## ighv1-4, Immunoglobulin heavy variable 1-4 in Danio rerio [M9MMF7]

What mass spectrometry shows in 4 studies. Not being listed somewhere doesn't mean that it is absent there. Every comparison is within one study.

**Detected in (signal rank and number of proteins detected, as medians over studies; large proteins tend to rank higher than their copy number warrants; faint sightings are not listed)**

* atrium  no. 640 of 5300 (1 study)
* heart ventricle  no. 180 of 440 (1 study)
* ventricle  no. 1100 of 5000 (1 study)
* heart  no. 620 of 1200 (1 study)
* eye  no. 1200 of 2700 (1 study)